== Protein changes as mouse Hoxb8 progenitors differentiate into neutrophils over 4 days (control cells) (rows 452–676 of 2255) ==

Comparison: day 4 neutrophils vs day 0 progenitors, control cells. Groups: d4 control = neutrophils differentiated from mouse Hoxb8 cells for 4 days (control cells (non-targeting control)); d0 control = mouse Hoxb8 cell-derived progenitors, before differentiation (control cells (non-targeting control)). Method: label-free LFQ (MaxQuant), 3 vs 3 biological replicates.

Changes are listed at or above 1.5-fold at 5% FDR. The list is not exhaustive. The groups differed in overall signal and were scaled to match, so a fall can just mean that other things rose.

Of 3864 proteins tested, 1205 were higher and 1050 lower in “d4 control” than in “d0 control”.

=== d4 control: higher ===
S100a13 (Protein S100-A13): 6.4-fold, q=6e-06; Cdipt (CDP-diacylglycerol--inositol 3-phosphatidyltransferase): 6.3-fold, q=0.0002; Neu1 (Sialidase-1): 6.3-fold, q=0.0002; Capn1 (Calpain-1 catalytic subunit): 6.3-fold, q=2e-06; Rab32 (Ras-related protein Rab-32): 6.3-fold, q=1e-06; Kiaa0513 (Uncharacterized protein KIAA0513): 6.3-fold, q=7e-05; Slc2a6 (Solute carrier family 2, facilitated glucose transporter member 6): 6.3-fold, q=0.0001; Rab11fip1 (Rab11 family-interacting protein 1): 6.3-fold, q=5e-05; Arhgap9 (Rho GTPase activating protein 9): 6.3-fold, q=1e-05; Ctbs (Di-N-acetylchitobiase): 6.2-fold, q=0.0002; Rab8b (Ras-related protein Rab-8B): 6.2-fold, q=8e-06; Pnkp (Bifunctional polynucleotide phosphatase/kinase): 6.2-fold, q=3e-06; Ppt1 (Palmitoyl-protein thioesterase 1): 6.2-fold, q=9e-06; Cap1 (Adenylyl cyclase-associated protein 1): 6.2-fold, q=2e-06; Slc16a3 (Monocarboxylate transporter 4): 6.1-fold, q=0.0008.
Anxa3 (Annexin A3): 6.1-fold, q=2e-06; Mroh1 (Maestro heat-like repeat-containing protein family member 1): 6.1-fold, q=4e-05; Psen1 (Presenilin-1): 6-fold, q=2e-05; H3c2 (Histone H3.2): 6-fold, q=0.009; Aifm2 (Ferroptosis suppressor protein 1): 6-fold, q=7e-05; Fth1 (Ferritin heavy chain): 5.9-fold, q=1e-06; Ugp2 (UTP--glucose-1-phosphate uridylyltransferase): 5.9-fold, q=5e-06; Kif13b (Kinesin-like protein): 5.9-fold, q=8e-06; Myh9 (Myosin-9): 5.9-fold, q=1e-06; Cd14 (Monocyte differentiation antigen CD14): 5.9-fold, q=8e-06; Stx7 (Syntaxin-7): 5.8-fold, q=0.0001; Ptk2b (Protein-tyrosine kinase 2-beta): 5.8-fold, q=5e-06; Lasp1 (LIM and SH3 domain protein 1): 5.7-fold, q=6e-06; FRRS1 (Ferric-chelate reductase 1): 5.7-fold, q=5e-06; Rap2c (Ras-related protein Rap-2c): 5.7-fold, q=3e-06.
Arap3 (Arf-GAP with Rho-GAP domain, ANK repeat and PH domain-containing protein 3): 5.7-fold, q=0.001; Carhsp1 (Calcium-regulated heat stable protein 1): 5.6-fold, q=5e-05; Tnfaip8l2 (Tumor necrosis factor alpha-induced protein 8-like protein 2): 5.6-fold, q=0.0001; Nceh1 (Neutral cholesterol ester hydrolase 1): 5.6-fold, q=6e-06; B4galt1 (Beta-1,4-galactosyltransferase 1): 5.6-fold, q=1e-05; Asah1 (Acid ceramidase): 5.6-fold, q=8e-06; Atp6v0d1 (V-type proton ATPase subunit d 1): 5.6-fold, q=1e-06; Lcp1 (Plastin-2): 5.6-fold, q=8e-06; Hsd17b11 (Estradiol 17-beta-dehydrogenase 11): 5.6-fold, q=2e-05; Sphk2 (Sphingosine kinase 2): 5.6-fold, q=0.0002; Inpp1 (Inositol polyphosphate 1-phosphatase): 5.6-fold, q=1e-05; Pnp (Purine nucleoside phosphorylase): 5.6-fold, q=5e-05; Myl12b/Myl9 (Myosin regulatory light chain 12B): 5.6-fold, q=8e-06; Nucb2 (Nucleobindin-2): 5.5-fold, q=6e-05; Degs1 (Sphingolipid delta(4)-desaturase DES1): 5.5-fold, q=1e-05.
Rigi (Antiviral innate immune response receptor RIG-I): 5.4-fold, q=8e-05; Ppp3r1 (Calcineurin subunit B type 1): 5.4-fold, q=0.004; Snx20 (Sorting nexin-20): 5.4-fold, q=0.0003; Traf7 (E3 ubiquitin-protein ligase TRAF7): 5.4-fold, q=0.0004; Kctd12 (BTB/POZ domain-containing protein KCTD12): 5.3-fold, q=3e-06; Diaph2 (Protein diaphanous homolog 2): 5.3-fold, q=0.0003; Micu2 (Calcium uptake protein 2, mitochondrial): 5.3-fold, q=6e-05; Fcer1g (High affinity immunoglobulin epsilon receptor subunit gamma): 5.2-fold, q=2e-06; Gdi1 (Rab GDP dissociation inhibitor alpha): 5.2-fold, q=2e-05; Sp100 (Nuclear autoantigen Sp-100): 5.2-fold, q=0.0003; Sgpl1 (Sphingosine-1-phosphate lyase 1): 5.2-fold, q=3e-06; Pik3ap1 (Phosphoinositide 3-kinase adapter protein 1): 5.2-fold, q=2e-05; Stx3 (Syntaxin-3): 5.2-fold, q=7e-05; Mcu (Calcium uniporter protein, mitochondrial): 5.1-fold, q=1e-05; Rnasel (2-5A-dependent ribonuclease): 5.1-fold, q=0.0004.
Gnai2 (Guanine nucleotide-binding protein G(i) subunit alpha-2): 5.1-fold, q=4e-06; Lamp1 (Lysosome-associated membrane glycoprotein 1): 5.1-fold, q=4e-06; Triobp (TRIO and F-actin-binding protein): 5.1-fold, q=0.0001; Myl6 (Myosin light polypeptide 6): 5-fold, q=1e-06; Actb (Actin, cytoplasmic 1): 5-fold, q=0.0001; Pcyox1 (Prenylcysteine oxidase 1): 5-fold, q=8e-06; Anxa7 (Annexin A7): 5-fold, q=3e-06; Rab6a (Ras-related protein Rab-6A): 4.9-fold, q=4e-06; Unc93b1 (Protein unc-93 homolog B1): 4.9-fold, q=0.0005; Atp1a3 (Sodium/potassium-transporting ATPase subunit alpha-3): 4.9-fold, q=7e-06; Evi2b (Protein EVI2B): 4.9-fold, q=4e-05; Capns1 (Calpain small subunit 1): 4.9-fold, q=5e-06; Anxa5 (Annexin A5): 4.9-fold, q=1e-06; Mapk3 (Mitogen-activated protein kinase 3): 4.9-fold, q=3e-06; Micu1 (Calcium uptake protein 1, mitochondrial): 4.9-fold, q=6e-05.
Prkcd (Protein kinase C delta type): 4.8-fold, q=3e-06; Rgs19 (Regulator of G-protein signaling 19): 4.8-fold, q=5e-06; Grk6 (G protein-coupled receptor kinase 6): 4.8-fold, q=2e-05; Anxa4 (Annexin A4): 4.8-fold, q=5e-06; Cd47 (Leukocyte surface antigen CD47): 4.8-fold, q=2e-06; Iqgap1 (Ras GTPase-activating-like protein IQGAP1): 4.7-fold, q=2e-06; Itgal (Integrin alpha-L): 4.7-fold, q=5e-06; Capg (Macrophage-capping protein): 4.7-fold, q=3e-06; Fhod1 (FH1/FH2 domain-containing protein 1): 4.7-fold, q=2e-05; Arf1/Arf3 (ADP-ribosylation factor 1): 4.7-fold, q=0.001; Fcn2 (Ficolin-2): 4.6-fold, q=0.001; Atg7 (Ubiquitin-like modifier-activating enzyme ATG7): 4.6-fold, q=3e-06; Arhgap4 (Rho GTPase activating protein 4): 4.6-fold, q=1e-05; Hgsnat (Heparan-alpha-glucosaminide N-acetyltransferase): 4.6-fold, q=0.0001; Stat1 (Signal transducer and activator of transcription 1): 4.6-fold, q=3e-06.
Lipa (Lysosomal acid lipase/cholesteryl ester hydrolase): 4.6-fold, q=1e-05; Txnip (Thioredoxin-interacting protein): 4.6-fold, q=0.0004; Rab4b (Ras-related protein Rab-4B): 4.6-fold, q=0.0001; Gnb2 (Guanine nucleotide-binding protein G(I)/G(S)/G(T) subunit beta-2): 4.6-fold, q=8e-06; Rock1 (Rho-associated protein kinase 1): 4.5-fold, q=1e-05; Samhd1 (Deoxynucleoside triphosphate triphosphohydrolase SAMHD1): 4.5-fold, q=3e-06; Pdlim2 (PDZ and LIM domain protein 2): 4.5-fold, q=4e-05; Cmpk2 (UMP-CMP kinase 2, mitochondrial): 4.5-fold, q=2e-05; Clec12a (C-type lectin domain family 12 member A): 4.5-fold, q=2e-05; Arap1 (Arf-GAP with Rho-GAP domain, ANK repeat and PH domain-containing protein 1): 4.5-fold, q=6e-06; Lman2l (VIP36-like protein): 4.5-fold, q=9e-05; Pgd (6-phosphogluconate dehydrogenase, decarboxylating): 4.5-fold, q=4e-06; Atp6v1d (V-type proton ATPase subunit D): 4.5-fold, q=2e-05; Parvg (Gamma-parvin): 4.4-fold, q=5e-05; Atp6v1c1 (V-type proton ATPase subunit C 1): 4.4-fold, q=3e-06.
Arl11 (ADP-ribosylation factor-like protein 11): 4.4-fold, q=3e-05; Ctsb (Cathepsin B): 4.4-fold, q=1e-05; Itch (E3 ubiquitin-protein ligase Itchy): 4.4-fold, q=1e-05; Syk (Tyrosine-protein kinase SYK): 4.4-fold, q=6e-06; Plec (Plectin): 4.4-fold, q=2e-06; Uba7 (Ubiquitin-like modifier-activating enzyme 7): 4.4-fold, q=4e-05; Mov10 (Putative helicase MOV-10): 4.4-fold, q=3e-05.

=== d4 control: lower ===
Prrc2c (Protein PRRC2C): 4-fold, q=6e-05; Ttc1 (Tetratricopeptide repeat protein 1): 4-fold, q=0.0002; Flnb (Filamin-B): 4-fold, q=2e-06; Cdk6 (Cyclin-dependent kinase 6): 3.9-fold, q=3e-05; Mdc1 (Mediator of DNA damage checkpoint protein 1): 3.9-fold, q=0.0008; Ramp1 (Receptor activity-modifying protein 1): 3.9-fold, q=0.001; Fxr1 (RNA-binding protein FXR1): 3.8-fold, q=0.01; Nol11 (Nucleolar protein 11): 3.8-fold, q=0.007; Ppfia1 (Ppfia1 protein): 3.8-fold, q=0.0006; Nup153 (Nuclear pore complex protein Nup153): 3.8-fold, q=0.0002; Bms1 (BMS1 homolog, ribosome assembly protein (Yeast)): 3.8-fold, q=0.002; Rbl1 (Retinoblastoma-like protein 1): 3.8-fold, q=7e-05.
Cdk1 (Cyclin-dependent kinase 1): 3.8-fold, q=0.0007; Luc7l (Putative RNA-binding protein Luc7-like 1): 3.8-fold, q=0.002; Tyms (Thymidylate synthase): 3.8-fold, q=0.0003; Trp53i11 (Tumor protein p53-inducible protein 11): 3.8-fold, q=7e-06; Poglut2 (Protein O-glucosyltransferase 2): 3.7-fold, q=0.0003; Ccnh (Cyclin-H): 3.7-fold, q=0.0008; Chlsn (Cholesin): 3.7-fold, q=2e-05; G3bp2 (Ras GTPase-activating protein-binding protein 2): 3.7-fold, q=5e-06; Fkbp4 (Peptidyl-prolyl cis-trans isomerase FKBP4): 3.7-fold, q=1e-05; Smarcc1 (SWI/SNF complex subunit SMARCC1): 3.7-fold, q=8e-06; Heatr1 (HEAT repeat-containing protein 1): 3.7-fold, q=9e-05; Irf2bp2 (Interferon regulatory factor 2-binding protein 2): 3.7-fold, q=3e-06.
Nif3l1 (NIF3-like protein 1): 3.7-fold, q=0.0006; Jpt1 (Jupiter microtubule associated homolog 1): 3.7-fold, q=0.0006; Cox6b1 (Cytochrome c oxidase subunit 6B1): 3.7-fold, q=0.0001; Psat1 (Phosphoserine aminotransferase): 3.7-fold, q=3e-06; Rpl8 (Large ribosomal subunit protein uL2): 3.6-fold, q=8e-06; Ddx47 (Probable ATP-dependent RNA helicase DDX47): 3.6-fold, q=3e-05; Ube4b (Ubiquitin conjugation factor E4 B): 3.6-fold, q=0.0002; Fabp5 (Fatty acid-binding protein 5): 3.6-fold, q=9e-05; Trmt1l (tRNA (guanine(27)-N(2))-dimethyltransferase): 3.6-fold, q=2e-05; H2-K1 (H-2 class I histocompatibility antigen, K-B alpha chain): 3.6-fold, q=6e-05; Gatad2b (Transcriptional repressor p66-beta): 3.6-fold, q=0.0001; Ahctf1 (Protein ELYS): 3.6-fold, q=0.0001.
Cmss1 (Protein CMSS1): 3.6-fold, q=0.0001; Rps20 (Small ribosomal subunit protein uS10): 3.6-fold, q=0.0002; Pes1 (Pescadillo homolog): 3.5-fold, q=0.001; Imp3 (U3 small nucleolar ribonucleoprotein protein IMP3): 3.5-fold, q=5e-05; Rps21 (Small ribosomal subunit protein eS21): 3.5-fold, q=5e-05; Fkbp3 (Peptidyl-prolyl cis-trans isomerase FKBP3): 3.5-fold, q=5e-06; Ilkap (Integrin-linked kinase-associated serine/threonine phosphatase 2C): 3.5-fold, q=0.0002; Pus10 (tRNA pseudouridine synthase Pus10): 3.5-fold, q=3e-05; Prmt5 (Protein arginine N-methyltransferase 5): 3.5-fold, q=1e-05; Zfr (Zinc finger RNA-binding protein): 3.5-fold, q=0.003; Mrpl43 (Large ribosomal subunit protein mL43): 3.5-fold, q=4e-05; Paox (Peroxisomal N(1)-acetyl-spermine/spermidine oxidase): 3.5-fold, q=0.002.
Atad2 (ATPase family AAA domain-containing protein 2): 3.4-fold, q=0.004; Pole3 (DNA polymerase epsilon subunit 3): 3.4-fold, q=0.0006; Mrpl14 (Large ribosomal subunit protein uL14m): 3.4-fold, q=0.0001; Rpl12 (Large ribosomal subunit protein uL11): 3.4-fold, q=1e-05; Hccs (Holocytochrome c-type synthase): 3.4-fold, q=0.0004; Hgh1 (Protein HGH1 homolog): 3.4-fold, q=0.0001; Ybx1 (Y-box-binding protein 1): 3.4-fold, q=0.0006; Rtf1 (RNA polymerase-associated protein RTF1 homolog): 3.4-fold, q=3e-05; Dhx37 (DEAH (Asp-Glu-Ala-His) box polypeptide 37): 3.4-fold, q=0.0001; Ddx21 (Nucleolar RNA helicase 2): 3.4-fold, q=6e-05; Bccip (BRCA2 and CDKN1A-interacting protein): 3.4-fold, q=6e-05; Rpl5 (Large ribosomal subunit protein uL18): 3.4-fold, q=1e-05.
Timm13 (Mitochondrial import inner membrane translocase subunit Tim13): 3.3-fold, q=3e-05; Rpl36 (Large ribosomal subunit protein eL36): 3.3-fold, q=1e-05; Naa50 (N-alpha-acetyltransferase 50): 3.3-fold, q=0.0004; Ints7 (Integrator complex subunit 7): 3.3-fold, q=0.002; Rpl13a (Large ribosomal subunit protein uL13): 3.3-fold, q=1e-05; Znf326 (DBIRD complex subunit ZNF326): 3.3-fold, q=0.0001; Hdac2 (Histone deacetylase 2): 3.3-fold, q=0.0004; Tsr1 (Pre-rRNA-processing protein TSR1 homolog): 3.3-fold, q=0.001; St13 (Hsc70-interacting protein): 3.3-fold, q=2e-05; Fubp1 (Far upstream element-binding protein 1): 3.3-fold, q=1e-05; Lig3 (DNA ligase 3): 3.3-fold, q=0.003; Rpl23a (Large ribosomal subunit protein uL23): 3.3-fold, q=8e-05.
Prmt1 (Protein arginine N-methyltransferase 1): 3.3-fold, q=0.0001; Rcc2 (Protein RCC2): 3.3-fold, q=1e-05; Esf1 (ESF1 homolog): 3.3-fold, q=0.0003; Ndufs6 (NADH dehydrogenase [ubiquinone] iron-sulfur protein 6, mitochondrial): 3.3-fold, q=7e-05; Psmg1 (Proteasome assembly chaperone 1): 3.3-fold, q=0.0009; Dnph1 (5-hydroxymethyl-dUMP N-hydrolase): 3.3-fold, q=5e-05; Nat10 (RNA cytidine acetyltransferase): 3.3-fold, q=0.0009; Pop1 (Processing of precursor 1, ribonuclease P/MRP family, (S. cerevisiae)): 3.2-fold, q=0.0001; P4ha1 (Prolyl 4-hydroxylase subunit alpha-1): 3.2-fold, q=0.0001; Ciao1 (Probable cytosolic iron-sulfur protein assembly protein CIAO1): 3.2-fold, q=8e-05; Mrfap1 (MORF4 family-associated protein 1): 3.2-fold, q=0.0004; Prpf3 (U4/U6 small nuclear ribonucleoprotein Prp3): 3.2-fold, q=0.0006.
Ndufa7 (NADH dehydrogenase [ubiquinone] 1 alpha subcomplex subunit 7): 3.2-fold, q=0.001; Timm9 (Mitochondrial import inner membrane translocase subunit Tim9): 3.2-fold, q=0.001; Slirp (SRA stem-loop-interacting RNA-binding protein, mitochondrial): 3.2-fold, q=0.0006; Rps19 (Small ribosomal subunit protein eS19): 3.2-fold, q=8e-06; Irf2bp1 (Interferon regulatory factor 2-binding protein 1): 3.2-fold, q=0.0003; Ankmy2 (Ankyrin repeat and MYND domain-containing protein 2): 3.2-fold, q=0.002; Isyna1 (Inositol-3-phosphate synthase 1): 3.1-fold, q=1e-05; Zmat2 (Zinc finger matrin-type protein 2): 3.1-fold, q=7e-05; Pde12 (2',5'-phosphodiesterase 12): 3.1-fold, q=0.0007; Pwp2 (Periodic tryptophan protein 2 homolog): 3.1-fold, q=0.0002; Trmt5 (tRNA (guanine(37)-N(1))-methyltransferase): 3.1-fold, q=0.001; Mif (Macrophage migration inhibitory factor): 3.1-fold, q=1e-05.
Nedd4 (E3 ubiquitin-protein ligase NEDD4): 3.1-fold, q=0.001; Hsph1 (Heat shock protein 105 kDa): 3.1-fold, q=1e-05; Ncl (Nucleolin): 3.1-fold, q=1e-05; Pcna (Proliferating cell nuclear antigen): 3.1-fold, q=2e-05; Snu13 (NHP2-like protein 1): 3.1-fold, q=7e-05; Ubtf (Nucleolar transcription factor 1): 3.1-fold, q=5e-05; Rpa2 (Replication protein A 32 kDa subunit): 3.1-fold, q=3e-05; Srm (Spermidine synthase): 3.1-fold, q=0.0003; Exosc6 (Exosome complex component MTR3): 3.1-fold, q=0.0006; Bpnt1 (3'(2'),5'-bisphosphate nucleotidase 1): 3-fold, q=0.0001; Mrpl16 (Large ribosomal subunit protein uL16m): 3-fold, q=5e-05; Ankrd17 (Ankyrin repeat domain-containing protein 17): 3-fold, q=2e-05.
Isoc1 (Isochorismatase domain-containing protein 1): 3-fold, q=0.0006; Rps28 (Small ribosomal subunit protein eS28): 3-fold, q=4e-05; Cwc22 (Pre-mRNA-splicing factor CWC22 homolog): 3-fold, q=9e-05; Rpl27 (Large ribosomal subunit protein eL27): 3-fold, q=0.0002; Tomm5 (Mitochondrial import receptor subunit TOM5 homolog): 3-fold, q=0.02.